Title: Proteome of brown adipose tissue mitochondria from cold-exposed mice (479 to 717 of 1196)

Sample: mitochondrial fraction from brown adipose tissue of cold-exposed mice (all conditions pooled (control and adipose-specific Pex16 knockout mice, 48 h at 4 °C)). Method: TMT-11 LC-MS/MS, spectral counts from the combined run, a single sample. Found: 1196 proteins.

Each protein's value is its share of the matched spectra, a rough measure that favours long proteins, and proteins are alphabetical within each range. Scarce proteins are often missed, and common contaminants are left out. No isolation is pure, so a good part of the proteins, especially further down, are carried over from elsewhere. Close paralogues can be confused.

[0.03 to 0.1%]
symbol	accession	protein_name	annotated_in
Abcb7	Q61102	Iron-sulfur clusters transporter ABCB7, mitochondrial	mitochondrion
Abhd6	Q8R2Y0	Monoacylglycerol lipase ABHD6	late endosome membrane and lysosome
Ablim1	Q8K4G5	Actin-binding LIM protein 1	cytoplasm and cytoskeleton
Agk	Q9ESW4	Acylglycerol kinase, mitochondrial	mitochondrion
Aldh3a2	P47740	Aldehyde dehydrogenase family 3 member A2	membrane and microsome membrane
Amacr	O09174	Alpha-methylacyl-CoA racemase	peroxisome and mitochondrion
Ank1	Q02357	Ankyrin-1	cytoplasm and cytoskeleton
Ap1b1	O35643	AP-1 complex subunit beta-1	cytoplasmic vesicle and clathrin-coated vesicle membrane
Apoo	Q9DCZ4	MICOS complex subunit Mic26	mitochondrion and endoplasmic reticulum
Asph	Q8BSY0	Aspartyl/asparaginyl beta-hydroxylase	endoplasmic reticulum and sarcoplasmic reticulum membrane
Atl2	Q6PA06	Atlastin-2	endoplasmic reticulum
Atp1a1	Q8VDN2	Sodium/potassium-transporting ATPase subunit alpha-1	cell membrane and basolateral cell membrane
Atp5f1d	Q9D3D9	ATP synthase F(1) complex subunit delta, mitochondrial	mitochondrion
Atp5me	Q06185	ATP synthase F(0) complex subunit e, mitochondrial	mitochondrion
Atp5mf	P56135	ATP synthase F(0) complex subunit f, mitochondrial	mitochondrion
Cav2	Q9WVC3	Caveolin-2	nucleus and cytoplasm
Cbr1	P48758	Carbonyl reductase [NADPH] 1	cytoplasm
Ccdc90b	Q8C3X2	Coiled-coil domain-containing protein 90B, mitochondrial	mitochondrion
Cct3	P80318	T-complex protein 1 subunit gamma	cytoplasm
Cdc42	P60766	Cell division control protein 42 homolog	cell membrane and midbody
Cfh	P06909	Complement factor H	secreted
Chp1	P61022	Calcineurin B homologous protein 1	nucleus and cytoplasm
Coa3	Q9D2R6	Cytochrome c oxidase assembly factor 3 homolog, mitochondrial	mitochondrion
Comt	O88587	Catechol O-methyltransferase	cytoplasm and cell membrane
Copg1	Q9QZE5	Coatomer subunit gamma-1	cytoplasm and cytosol
Coq3	Q8BMS4	Ubiquinone biosynthesis O-methyltransferase, mitochondrial	mitochondrion
Cox6a1	P43024	Cytochrome c oxidase subunit 6A1, mitochondrial	mitochondrion
Cox7a2l	Q61387	Cytochrome c oxidase subunit 7A2-like, mitochondrial	mitochondrion
Cryz	P47199	Quinone oxidoreductase	cytoplasm
Ctsf	Q9R013	Cathepsin F	lysosome
Cyb5a	P56395	Cytochrome b5	endoplasmic reticulum and microsome membrane
Dbi	P31786	Acyl-CoA-binding protein	endoplasmic reticulum and Golgi
Epb41	P48193	Protein 4.1	nucleus and cytoplasm
Erlin2	Q8BFZ9	Erlin-2	endoplasmic reticulum
Esyt1	Q3U7R1	Extended synaptotagmin-1	endoplasmic reticulum and cell membrane
Fam162a	Q9D6U8	Protein FAM162A	mitochondrion
Fgb	Q8K0E8	Fibrinogen beta chain	secreted
Fhl1	P97447	Four and a half LIM domains protein 1	cytoplasm and nucleus
Gadd45gip1	Q9CR59	Large ribosomal subunit protein mL64	mitochondrion and nucleus
Galnt2	Q6PB93	Polypeptide N-acetylgalactosaminyltransferase 2	Golgi and secreted
Gja1	P23242	Gap junction alpha-1 protein	cell membrane and cell junction
Gk	Q64516	Glycerol kinase	mitochondrion and nucleus
Glod4	Q9CPV4	Glyoxalase domain-containing protein 4	mitochondrion
Gmpr	Q9DCZ1	GMP reductase 1	
Gna13	P27601	Guanine nucleotide-binding protein subunit alpha-13	membrane and melanosome
Gpi	P06745	Glucose-6-phosphate isomerase	cytoplasm and secreted
Gstm1	P10649	Glutathione S-transferase Mu 1	cytoplasm
Gstz1	Q9WVL0	Maleylacetoacetate isomerase	cytoplasm
Guf1	Q8C3X4	Translation factor Guf1, mitochondrial	mitochondrion
H1-0	P10922	Histone H1.0	nucleus and chromosome
H2ac4/H2ac6/H2ac7/…	C0HKE1	Histone H2A type 1-B	nucleus and chromosome
H6pd	Q8CFX1	GDH/6PGL endoplasmic bifunctional protein	endoplasmic reticulum
Hacd2	Q9D3B1	Very-long-chain (3R)-3-hydroxyacyl-CoA dehydratase 2	endoplasmic reticulum
Hccs	P53702	Holocytochrome c-type synthase	mitochondrion and membrane
Hint2	Q9D0S9	Adenosine 5'-monophosphoramidase HINT2	mitochondrion
Hspe1	Q64433	10 kDa heat shock protein, mitochondrial	mitochondrion
Hspg2	Q05793	Basement membrane-specific heparan sulfate proteoglycan core protein	secreted and extracellular space
Idh1	O88844	Isocitrate dehydrogenase [NADP] cytoplasmic	cytoplasm and cytosol
Ighg2b	P01867	Immunoglobulin heavy constant gamma 2B	cell membrane and secreted
Itpr2	Q9Z329	Inositol 1,4,5-trisphosphate-gated calcium channel ITPR2	endoplasmic reticulum and cytoplasmic vesicle
L2hgdh	Q91YP0	L-2-hydroxyglutarate dehydrogenase, mitochondrial	mitochondrion
Lamp1	P11438	Lysosome-associated membrane glycoprotein 1	lysosome and endosome membrane
Lars2	Q8VDC0	Probable leucine--tRNA ligase, mitochondrial	mitochondrion
Lipt1	Q8VCM4	Lipoyl amidotransferase LIPT1, mitochondrial	mitochondrion
Lman2	Q9DBH5	Vesicular integral-membrane protein VIP36	Golgi
Lpin1	Q91ZP3	Phosphatidate phosphatase LPIN1	mitochondrion and cytoplasm
Lpl	P11152	Lipoprotein lipase	cell membrane and secreted
Magt1	Q9CQY5	Dolichyl-diphosphooligosaccharide--protein glycosyltransferase subunit MAGT1	cell membrane and endoplasmic reticulum
Manf	Q9CXI5	Mesencephalic astrocyte-derived neurotrophic factor	secreted and endoplasmic reticulum
Mbp	P04370	Myelin basic protein	myelin membrane and cytoplasm
Mcat	Q8R3F5	Malonyl-CoA-acyl carrier protein transacylase, mitochondrial	mitochondrion
Mcee	Q9D1I5	Methylmalonyl-CoA epimerase, mitochondrial	mitochondrion
Mcur1	Q9CXD6	Mitochondrial calcium uniporter regulator 1	mitochondrion
Me1	P06801	NADP-dependent malic enzyme	cytoplasm
Micos13	Q8R404	MICOS complex subunit MIC13	mitochondrion
Mmaa	Q8C7H1	Methylmalonic aciduria type A homolog, mitochondrial	mitochondrion and cytoplasm
Mpc1	P63030	Mitochondrial pyruvate carrier 1	mitochondrion
Mrpl10	Q3TBW2	Large ribosomal subunit protein uL10m	mitochondrion
Mrpl15	Q9CPR5	Large ribosomal subunit protein uL15m	mitochondrion
Mrpl16	Q99N93	Large ribosomal subunit protein uL16m	mitochondrion
Mrpl22	Q8BU88	Large ribosomal subunit protein uL22m	mitochondrion
Mrpl23	O35972	Large ribosomal subunit protein uL23m	mitochondrion
Mrpl41	Q9CQN7	Large ribosomal subunit protein mL41	mitochondrion
Mrps23	Q8VE22	Small ribosomal subunit protein mS23	mitochondrion
Mrps9	Q9D7N3	Small ribosomal subunit protein uS9m	mitochondrion
Nampt	Q99KQ4	Nicotinamide phosphoribosyltransferase	nucleus and cytoplasm
Ndufa11	Q9D8B4	NADH dehydrogenase [ubiquinone] 1 alpha subcomplex subunit 11	mitochondrion
Ndufa3	Q9CQ91	NADH dehydrogenase [ubiquinone] 1 alpha subcomplex subunit 3	mitochondrion
Ndufaf4	Q9D1H6	NADH dehydrogenase [ubiquinone] 1 alpha subcomplex assembly factor 4	mitochondrion and membrane
Nipsnap2	O55126	Protein NipSnap homolog 2	mitochondrion and cytoplasm
Nlrx1	Q3TL44	NLR family member X1	mitochondrion
Npc2	Q9Z0J0	NPC intracellular cholesterol transporter 2	secreted and endoplasmic reticulum
Oxa1l	Q8BGA9	Mitochondrial inner membrane protein OXA1L	mitochondrion
Pa2g4	P50580	Proliferation-associated protein 2G4	cytoplasm and nucleus
Parl	Q5XJY4	Presenilin-associated rhomboid-like protein, mitochondrial	mitochondrion and nucleus
Pck1	Q9Z2V4	Phosphoenolpyruvate carboxykinase, cytosolic [GTP]	cytoplasm and cytosol
Pdia4	P08003	Protein disulfide-isomerase A4	endoplasmic reticulum and melanosome
Pgrmc1	O55022	Membrane-associated progesterone receptor component 1	microsome membrane and endoplasmic reticulum
Pisd	Q8BSF4	Phosphatidylserine decarboxylase proenzyme, mitochondrial	mitochondrion and cytoplasm
Plg	P20918	Plasminogen	secreted
Plin2	P43883	Perilipin-2	membrane and lipid droplet
Pmpcb	Q9CXT8	Mitochondrial-processing peptidase subunit beta	mitochondrion
Pnpla2	Q8BJ56	Patatin-like phospholipase domain-containing protein 2	lipid droplet and cell membrane
Pnpt1	Q8K1R3	Polyribonucleotide nucleotidyltransferase 1, mitochondrial	cytoplasm and mitochondrion
Pon3	Q62087	Serum paraoxonase/lactonase 3	secreted and extracellular space
Ppif	Q99KR7	Peptidyl-prolyl cis-trans isomerase F, mitochondrial	mitochondrion
Ppp1ca	P62137	Serine/threonine-protein phosphatase PP1-alpha catalytic subunit	cytoplasm and nucleus
Ppp2r1a	Q76MZ3	Serine/threonine-protein phosphatase 2A 65 kDa regulatory subunit A alpha isoform	cytoplasm and nucleus
Ptpmt1	Q66GT5	Phosphatidylglycerophosphatase and protein-tyrosine phosphatase 1	mitochondrion
Rab11b/Rab11a	P46638	Ras-related protein Rab-11B	recycling endosome membrane and cytoplasmic vesicle
Rab14	Q91V41	Ras-related protein Rab-14	recycling endosome and early endosome membrane
Rab1b	Q9D1G1	Ras-related protein Rab-1B	cytoplasm and membrane
Rab2a	P53994	Ras-related protein Rab-2A	endoplasmic reticulum and melanosome
Rab35	Q6PHN9	Ras-related protein Rab-35	cell membrane and membrane
Rab5b	P61021	Ras-related protein Rab-5B	cell membrane and early endosome membrane
Rac1	P63001	Ras-related C3 botulinum toxin substrate 1	cell membrane and melanosome
Rap1a	P62835	Ras-related protein Rap-1A	cell membrane and cell junction
Rars2	Q3U186	Probable arginine--tRNA ligase, mitochondrial	mitochondrion
Retsat	Q64FW2	All-trans-retinol 13,14-reductase	endoplasmic reticulum
Rpl10	Q6ZWV3	Large ribosomal subunit protein uL16	cytoplasm
Rpl13	P47963	Large ribosomal subunit protein eL13	cytoplasm
Rpl13a	P19253	Large ribosomal subunit protein uL13	cytoplasm
Rpl14	Q9CR57	Large ribosomal subunit protein eL14	cytoplasm
Rpl17	Q9CPR4	Large ribosomal subunit protein uL22	cytoplasm
Rpl18	P35980	Large ribosomal subunit protein eL18	cytoplasm and cytosol
Rpl18a	P62717	Large ribosomal subunit protein eL20	cytoplasm
Rpl21	O09167	Large ribosomal subunit protein eL21	cytoplasm and cytosol
Rpl22	P67984	Large ribosomal subunit protein eL22	cytoplasm
Rpl23	P62830	Large ribosomal subunit protein uL14	cytoplasm
Rpl23a	P62751	Large ribosomal subunit protein uL23	cytoplasm and nucleus
Rpl31	P62900	Large ribosomal subunit protein eL31	cytoplasm
Rpl38	Q9JJI8	Large ribosomal subunit protein eL38	cytoplasm
Rpl8	P62918	Large ribosomal subunit protein uL2	cytoplasm
Rps11	P62281	Small ribosomal subunit protein uS17	cytoplasm and nucleus
Rps12	P63323	Small ribosomal subunit protein eS12	nucleus and nucleolus
Rps16	P14131	Small ribosomal subunit protein uS9	cytoplasm and nucleus
Rps17	P63276	Small ribosomal subunit protein eS17	cytoplasm and nucleus
Rps19	Q9CZX8	Small ribosomal subunit protein eS19	cytoplasm and nucleus
Rps5	P97461	Small ribosomal subunit protein uS7	cytoplasm and nucleus
Rrbp1	Q99PL5	Ribosome-binding protein 1	endoplasmic reticulum
S100a13	P97352	Protein S100-A13	cytoplasm and secreted
Scpep1	Q920A5	Retinoid-inducible serine carboxypeptidase	secreted
Sec22b	O08547	Vesicle-trafficking protein SEC22b	endoplasmic reticulum and Golgi
Septin9	Q80UG5	Septin-9	cytoplasm and cytoskeleton
Serhl	Q9EPB5	Serine hydrolase-like protein	cytoplasm and perinuclear region
Serpina3k	P07759	Serine protease inhibitor A3K	secreted
Sod1	P08228	Superoxide dismutase [Cu-Zn]	cytoplasm and nucleus
Stim1	P70302	Stromal interaction molecule 1	cell membrane and endoplasmic reticulum
Synj2bp	Q9D6K5	Synaptojanin-2-binding protein	mitochondrion and cytoplasm
Taco1	Q8K0Z7	Translational activator of cytochrome c oxidase 1	mitochondrion
Taldo1	Q93092	Transaldolase	nucleus and cytoplasm
Tefm	Q5SSK3	Transcription elongation factor, mitochondrial	mitochondrion
Tfam	P40630	Transcription factor A, mitochondrial	mitochondrion and nucleus
Timm13	P62075	Mitochondrial import inner membrane translocase subunit Tim13	mitochondrion
Timm17a	Q9Z0V8	Mitochondrial import inner membrane translocase subunit Tim17-A	mitochondrion
Timm29	Q8BGX2	Mitochondrial import inner membrane translocase subunit Tim29	mitochondrion
Timm8a1	Q9WVA2	Mitochondrial import inner membrane translocase subunit Tim8 A	mitochondrion
Tm9sf3	Q9ET30	Transmembrane 9 superfamily member 3	membrane
Tmem11	Q8BK08	Transmembrane protein 11, mitochondrial	mitochondrion
Tmem126b	Q9D1R1	Complex I assembly factor TMEM126B, mitochondrial	mitochondrion
Tmlhe	Q91ZE0	Trimethyllysine dioxygenase, mitochondrial	mitochondrion
Tuba4a	P68368	Tubulin alpha-4A chain	cytoplasm and cytoskeleton
Ugp2	Q91ZJ5	UTP--glucose-1-phosphate uridylyltransferase	cytoplasm
Vapb	Q9QY76	Vesicle-associated membrane protein-associated protein B	endoplasmic reticulum
Yars2	Q8BYL4	Tyrosine--tRNA ligase, mitochondrial	mitochondrion
Yme1l1	O88967	ATP-dependent zinc metalloprotease YME1L1	mitochondrion
Ywhab	Q9CQV8	14-3-3 protein beta/alpha	cytoplasm and melanosome
Ywhaz	P63101	14-3-3 protein zeta/delta	cytoplasm and melanosome

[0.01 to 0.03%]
gene	accession	name	annotated_in
Abhd11	Q8K4F5	sn-1-specific diacylglycerol lipase ABHD11	mitochondrion
Acss2	Q9QXG4	Acetyl-coenzyme A synthetase, cytoplasmic	cytoplasm and cytosol
Adh1	P00329	Alcohol dehydrogenase 1	cytoplasm
Arcn1	Q5XJY5	Coatomer subunit delta	cytoplasm and Golgi
Atp5mk	Q78IK2	ATP synthase F(0) complex subunit k, mitochondrial	mitochondrion
Atp6v1a	P50516	V-type proton ATPase catalytic subunit A	cytoplasm and cytosol
Atpaf2	Q91YY4	ATP synthase mitochondrial F1 complex assembly factor 2	mitochondrion
Bcs1l	Q9CZP5	Mitochondrial chaperone BCS1	mitochondrion
Ccdc51	Q3URS9	Mitochondrial potassium channel	mitochondrion
Copb2	O55029	Coatomer subunit beta'	cytoplasm and cytosol
Cyp2b10	P12791	Cytochrome P450 2B10	endoplasmic reticulum and microsome membrane
Ddost	O54734	Dolichyl-diphosphooligosaccharide--protein glycosyltransferase 48 kDa subunit	endoplasmic reticulum
Derl1	Q99J56	Derlin-1	endoplasmic reticulum
Dnaja1	P63037	DnaJ homolog subfamily A member 1	membrane and cytoplasm
Dnaja2	Q9QYJ0	DnaJ homolog subfamily A member 2	membrane
Dnajc15	Q78YY6	DnaJ homolog subfamily C member 15	mitochondrion
Emc2	Q9CRD2	ER membrane protein complex subunit 2	endoplasmic reticulum
Gpat4	Q8K2C8	Glycerol-3-phosphate acyltransferase 4	endoplasmic reticulum
Hm13	Q9D8V0	Signal peptide peptidase	endoplasmic reticulum and membrane
Hspb1	P14602	Heat shock protein beta-1	cytoplasm and nucleus
Isca2	Q9DCB8	Iron-sulfur cluster assembly 2 homolog, mitochondrial	mitochondrion
Itgb1	P09055	Integrin beta-1	cell membrane and cell projection
Lactb2	Q99KR3	Endoribonuclease LACTB2	mitochondrion
Lmna	P48678	Prelamin-A/C	nucleus and nucleoplasm
Lypla1	P97823	Acyl-protein thioesterase 1	cytoplasm and cell membrane
Marchf5	Q3KNM2	E3 ubiquitin-protein ligase MARCHF5	mitochondrion and endoplasmic reticulum
Mavs	Q8VCF0	Mitochondrial antiviral-signaling protein	mitochondrion and peroxisome
Mgst1	Q91VS7	Microsomal glutathione S-transferase 1	endoplasmic reticulum and mitochondrion
Mme	Q61391	Neprilysin	cell membrane
Mpp1	P70290	55 kDa erythrocyte membrane protein	cell membrane and cell projection
Mrpl24	Q9CQ06	Large ribosomal subunit protein uL24m	mitochondrion
Mrpl28	Q9D1B9	Large ribosomal subunit protein bL28m	mitochondrion
Mrpl38	Q8K2M0	Large ribosomal subunit protein mL38	mitochondrion
Mrps2	Q924T2	Small ribosomal subunit protein uS2m	mitochondrion
Mrps25	Q9D125	Small ribosomal subunit protein mS25	mitochondrion
Mrps34	Q9JIK9	Small ribosomal subunit protein mS34	mitochondrion
Mtif2	Q91YJ5	Translation initiation factor IF-2, mitochondrial	mitochondrion
Naxd	Q9CZ42	ATP-dependent (S)-NAD(P)H-hydrate dehydratase	mitochondrion
Naxe	Q8K4Z3	NAD(P)H-hydrate epimerase	mitochondrion and secreted
Pgam1	Q9DBJ1	Phosphoglycerate mutase 1	
Phyh	O35386	Phytanoyl-CoA dioxygenase, peroxisomal	peroxisome
Plin4	O88492	Perilipin-4	cell membrane and cytoplasm
Pnpla8	Q8K1N1	Calcium-independent phospholipase A2-gamma	endoplasmic reticulum and mitochondrion
Psme1	P97371	Proteasome activator complex subunit 1	
Rab5a	Q9CQD1	Ras-related protein Rab-5A	cell membrane and early endosome membrane
Rhot1	Q8BG51	Mitochondrial Rho GTPase 1	mitochondrion
Romo1	P60603	Reactive oxygen species modulator 1	mitochondrion
Rpl12	P35979	Large ribosomal subunit protein uL11	cytoplasm
Rpl15	Q9CZM2	Large ribosomal subunit protein eL15	cytoplasm
Rpl24	Q8BP67	Large ribosomal subunit protein eL24	cytoplasm
Rpl28	P41105	Large ribosomal subunit protein eL28	cytoplasm
Rtn4	Q99P72	Reticulon-4	endoplasmic reticulum and cell membrane
Rtn4ip1	Q924D0	NAD(P)H oxidoreductase RTN4IP1, mitochondrial	mitochondrion
Sco2	Q8VCL2	Protein SCO2 homolog, mitochondrial	mitochondrion
Sdhaf2	Q8C6I2	Succinate dehydrogenase assembly factor 2, mitochondrial	mitochondrion
Sec61b	Q9CQS8	Protein transport protein Sec61 subunit beta	endoplasmic reticulum
Sec62	Q8BU14	Translocation protein SEC62	endoplasmic reticulum
Serbp1	Q9CY58	SERPINE1 mRNA-binding protein 1	cytoplasm and nucleus
Serpina1a/Serpina1c	P07758	Alpha-1-antitrypsin 1-1	secreted
Slc2a4	P14142	Solute carrier family 2, facilitated glucose transporter member 4	cell membrane and endomembrane system
Sqor	Q9R112	Sulfide:quinone oxidoreductase, mitochondrial	mitochondrion
Srsf1	Q6PDM2	Serine/arginine-rich splicing factor 1	cytoplasm and nucleus
Supv3l1	Q80YD1	ATP-dependent RNA helicase SUPV3L1, mitochondrial	nucleus and mitochondrion
Thrsp	Q62264	Thyroid hormone-inducible hepatic protein	nucleus and cytoplasm
Timmdc1	Q8BUY5	Complex I assembly factor TIMMDC1, mitochondrial	mitochondrion
Tln2	Q71LX4	Talin-2	cytoplasm and cell junction
Tmed4	Q8R1V4	Transmembrane emp24 domain-containing protein 4	endoplasmic reticulum
Txn2	P97493	Thioredoxin, mitochondrial	mitochondrion
Vapa	Q9WV55	Vesicle-associated membrane protein-associated protein A	endoplasmic reticulum and cell membrane
Ybx1	P62960	Y-box-binding protein 1	cytoplasm and nucleus
Ywhaq	P68254	14-3-3 protein theta	cytoplasm